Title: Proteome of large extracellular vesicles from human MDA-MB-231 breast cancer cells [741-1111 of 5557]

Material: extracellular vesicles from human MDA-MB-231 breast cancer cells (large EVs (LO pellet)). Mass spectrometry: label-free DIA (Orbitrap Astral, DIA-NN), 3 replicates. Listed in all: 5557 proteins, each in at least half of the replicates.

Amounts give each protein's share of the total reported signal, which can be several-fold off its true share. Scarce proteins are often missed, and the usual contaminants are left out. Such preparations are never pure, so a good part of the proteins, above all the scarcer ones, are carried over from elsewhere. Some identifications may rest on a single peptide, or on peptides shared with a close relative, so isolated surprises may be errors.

ASPH: 200 ppm; AGPAT2: 200 ppm; CACYBP: 200 ppm; MRPS17: 200 ppm; SCARB1: 190 ppm; BAK1: 190 ppm; MTCH1: 190 ppm; MRPL12: 190 ppm; COPZ1: 190 ppm; RPS3A: 190 ppm; ABCC4: 190 ppm; EPHB2: 190 ppm; EIF3M: 190 ppm; CYP51A1: 190 ppm; EIF3B: 190 ppm; AP2A1: 190 ppm.
IPO5: 190 ppm; BCCIP: 190 ppm; PDCD10: 190 ppm; DAG1: 190 ppm; EFTUD2: 190 ppm; SLIT1: 190 ppm; LGALS3: 190 ppm; RAB11B: 190 ppm; EIF3A: 190 ppm; COPA: 190 ppm; FABP5: 190 ppm; MT-ND1: 190 ppm; MRPL44: 190 ppm; ARCN1: 190 ppm; RPL13: 190 ppm; PAICS: 190 ppm.
UBE2N: 180 ppm; CCNY: 180 ppm; OAT: 180 ppm; HEXB: 180 ppm; SYNCRIP: 180 ppm; NUTF2: 180 ppm; ADSS2: 180 ppm; CHMP5: 180 ppm; RPL27A: 180 ppm; TMEM123: 180 ppm; OS9: 180 ppm; POLDIP2: 180 ppm; UQCRC2: 180 ppm; ENG: 180 ppm; GSS: 180 ppm; CLIC4: 180 ppm.
GLOD4: 180 ppm; ARHGDIA: 180 ppm; LONP1: 180 ppm; SLC1A4: 180 ppm; CNPY2: 180 ppm; IGF2R: 180 ppm; TMEM63B: 180 ppm; DDB1: 180 ppm; SNRPD3: 180 ppm; VKORC1L1: 180 ppm; PDCD6: 180 ppm; RALA: 180 ppm; DDT: 180 ppm; AP2M1: 180 ppm; ERAP1: 170 ppm; NDUFV1: 170 ppm.
SCCPDH: 170 ppm; FAT4: 170 ppm; PMPCA: 170 ppm; CPOX: 170 ppm; ATP6AP1: 170 ppm; MRPS22: 170 ppm; PTPRJ: 170 ppm; YME1L1: 170 ppm; SNRPB: 170 ppm; PRC1: 170 ppm; PYGB: 170 ppm; RACK1: 170 ppm; TNFRSF10B: 170 ppm; EIF3L: 170 ppm; CAB39: 170 ppm; LUM: 170 ppm.
ENDOD1: 170 ppm; PAFAH1B2: 170 ppm; DSTN: 170 ppm; RPS28: 170 ppm; HADH: 170 ppm; PLPP2: 170 ppm; PSMC3: 170 ppm; RPS5: 170 ppm; GNG10: 170 ppm; SMARCC1: 170 ppm; SEPTIN9: 170 ppm; RPS20: 170 ppm; RPS15A: 170 ppm; USO1: 170 ppm; LRRC8A: 170 ppm; IDE: 170 ppm.
MRPL39: 170 ppm; NDUFS8: 170 ppm; ATAD1: 170 ppm; CLPTM1L: 170 ppm; PSAT1: 170 ppm; NUDT5: 160 ppm; PSEN1: 160 ppm; PSME1: 160 ppm; CHMP2A: 160 ppm; YWHAH: 160 ppm; MRPS35: 160 ppm; MYL9: 160 ppm; APEH: 160 ppm; NDRG1: 160 ppm; MTDH: 160 ppm; PIGU: 160 ppm.
STX7: 160 ppm; TIMM22: 160 ppm; ACAD9: 160 ppm; CMTM6: 160 ppm; SLIT2: 160 ppm; WDR7: 160 ppm; EIF2S1: 160 ppm; NDFIP1: 160 ppm; MRPL43: 160 ppm; MPC2: 160 ppm; NUCB2: 160 ppm; RPL7: 160 ppm; PIGT: 160 ppm; ATP6V0A1: 160 ppm; EIF2B5: 160 ppm; QSOX1: 160 ppm.
RAB18: 160 ppm; RUVBL1: 160 ppm; PLAU: 160 ppm; ACOT9: 160 ppm; OPA1: 160 ppm; TIMM9: 160 ppm; FTL: 160 ppm; COL7A1: 160 ppm; LASP1: 160 ppm; PDHB: 160 ppm; NDUFS1: 160 ppm; RPL15: 150 ppm; L1CAM: 150 ppm; MFSD10: 150 ppm; NDRG3: 150 ppm; ATP5PO: 150 ppm.
NDUFA5: 150 ppm; RWDD1: 150 ppm; PDCD5: 150 ppm; UBE2D3: 150 ppm; NDUFB4: 150 ppm; IARS2: 150 ppm; H3C15: 150 ppm; DDAH1: 150 ppm; FERMT2: 150 ppm; ILVBL: 150 ppm; LRRC59: 150 ppm; DNAJC11: 150 ppm; RPL13A: 150 ppm; GLS: 150 ppm; FST: 150 ppm; AFG3L2: 150 ppm.
PLXNA1: 150 ppm; SEPTIN11: 150 ppm; ADAM17: 150 ppm; LDLR: 150 ppm; PITPNB: 150 ppm; XPO1: 150 ppm; GET3: 150 ppm; TSG101: 150 ppm; RPL35: 150 ppm; KIF23: 150 ppm; SLC4A2: 150 ppm; FH: 150 ppm; PCBP1: 150 ppm; SERBP1: 150 ppm; TRIOBP: 150 ppm; AKR1C3: 150 ppm.
SLC30A1: 150 ppm; MYO1B: 150 ppm; STARD3NL: 150 ppm; CSNK1G3: 150 ppm; RAB27A: 150 ppm; CNN3: 150 ppm; NIPSNAP1: 150 ppm; ENPP1: 150 ppm; CAPN1: 140 ppm; ARHGDIB: 140 ppm; PTPA: 140 ppm; PLTP: 140 ppm; NPC1: 140 ppm; P4HA1: 140 ppm; CTSZ: 140 ppm; DNAJB11: 140 ppm.
VAPA: 140 ppm; PURA: 140 ppm; ESYT1: 140 ppm; GLG1: 140 ppm; LAP3: 140 ppm; CAT: 140 ppm; RDH11: 140 ppm; ATL3: 140 ppm; AGPAT1: 140 ppm; EHD4: 140 ppm; CLEC3B: 140 ppm; COX15: 140 ppm; GALNT7: 140 ppm; CPNE3: 140 ppm; CHP1: 140 ppm; SRL: 140 ppm.
ACAT1: 140 ppm; SUMO1: 140 ppm; PROS1: 140 ppm; GPX8: 140 ppm; UBE2R2: 140 ppm; GFM1: 140 ppm; TMX3: 140 ppm; MGAT2: 140 ppm; TIMM23: 140 ppm; ITGB1BP1: 140 ppm; RPL5: 140 ppm; GSDME: 140 ppm; CTTN: 140 ppm; GARS1: 140 ppm; PGD: 140 ppm; EI24: 140 ppm.
TMEM165: 140 ppm; WDR46: 140 ppm, found in 2 of 3; TMED1: 140 ppm; RPS12: 140 ppm; COL1A1: 140 ppm; OVCA2: 140 ppm; RPS14: 140 ppm; SLC37A4: 140 ppm; ACAT2: 140 ppm; CBR1: 140 ppm; PGAM5: 140 ppm; SQOR: 140 ppm; GNG12: 140 ppm; SF3B4: 140 ppm; PA2G4: 140 ppm; DDX41: 140 ppm.
EFHD2: 140 ppm; PLSCR1: 140 ppm; NDUFB1: 140 ppm; STK24: 140 ppm; OTUB1: 140 ppm; RHEB: 140 ppm; NDUFA13: 140 ppm; CKLF: 140 ppm; FRMD6: 140 ppm; PMPCB: 130 ppm; SLC4A1AP: 130 ppm; MAGOHB: 130 ppm; TMEM30A: 130 ppm; NPC2: 130 ppm; IARS1: 130 ppm; CCDC47: 130 ppm.
FSCN1: 130 ppm; PSMD2: 130 ppm; TPD52L2: 130 ppm; NUCB1: 130 ppm; PI4K2A: 130 ppm; FZD2: 130 ppm; DNAJC3: 130 ppm; GOLM1: 130 ppm; SLC26A2: 130 ppm; SCAMP2: 130 ppm; HADHA: 130 ppm; ATP5ME: 130 ppm; SMYD5: 130 ppm; PSPH: 130 ppm; P3H1: 130 ppm; ANTXR2: 130 ppm.
ALDH9A1: 130 ppm; SEC22B: 130 ppm; RPL11: 130 ppm; ADH5: 130 ppm; COL13A1: 130 ppm; ACAA2: 130 ppm; SDHA: 130 ppm; PCBP2: 130 ppm; XRCC6: 130 ppm; AHDC1: 130 ppm; NT5DC2: 130 ppm; MRPS34: 130 ppm; STEAP3: 130 ppm; EMC3: 130 ppm; HNRNPK: 130 ppm; DPP3: 130 ppm.
CAV2: 130 ppm; LYZ: 130 ppm; ALG5: 130 ppm; HNRNPA1: 130 ppm; RARS1: 130 ppm; PAFAH1B3: 130 ppm; UBE2K: 130 ppm; COTL1: 130 ppm; ETF1: 130 ppm; PRXL2A: 130 ppm; SACM1L: 130 ppm; ATP11A: 130 ppm; PPA1: 130 ppm; ACADL: 130 ppm; IDH3G: 130 ppm; PSMD14: 130 ppm.
ITM2B: 130 ppm; TCTN1: 130 ppm, found in 2 of 3; PPM1G: 130 ppm; PPP2R5E: 130 ppm; ERLEC1: 130 ppm; ME2: 130 ppm; CD276: 130 ppm; CTNNB1: 130 ppm; LAMTOR3: 130 ppm; ABCA1: 120 ppm; DNAJC5: 120 ppm; AHNAK: 120 ppm; PSMD13: 120 ppm; VPS4A: 120 ppm; CDC42BPB: 120 ppm; PGM1: 120 ppm.
SSRP1: 120 ppm; CNDP2: 120 ppm; COPS4: 120 ppm; ASNS: 120 ppm; GPRC5B: 120 ppm, found in 2 of 3; EMC2: 120 ppm; TIMM29: 120 ppm; GNAO1: 120 ppm; CPT1A: 120 ppm; TSR1: 120 ppm; ORMDL3: 120 ppm; RABGGTA: 120 ppm; RNPEP: 120 ppm; ADAM9: 120 ppm; ATP1A2: 120 ppm; PDXDC1: 120 ppm, found in 2 of 3.
CSNK1G2: 120 ppm; RAB21: 120 ppm; LAMB2: 120 ppm; CUL9: 120 ppm; SBDS: 120 ppm; SLC39A10: 120 ppm; NIBAN1: 120 ppm; SEC63: 120 ppm; TAPBP: 120 ppm; SARS1: 120 ppm; TMX2: 120 ppm; DIAPH1: 120 ppm; IDH1: 120 ppm; PFKP: 120 ppm; DNAJB12: 120 ppm; NDUFV2: 120 ppm.
VAMP8: 120 ppm; SRM: 120 ppm; CAP2: 120 ppm; ELMOD2: 120 ppm; MCU: 120 ppm; CYFIP1: 120 ppm; HUWE1: 120 ppm; ELOVL1: 120 ppm; CHMP1A: 120 ppm; PGS1: 120 ppm; ITGA1: 120 ppm; DPY19L1: 120 ppm; NUDCD1: 120 ppm; SRSF1: 120 ppm; TFAM: 120 ppm; EIF4G2: 120 ppm.
HSPA13: 120 ppm; ALG8: 120 ppm; TECR: 120 ppm.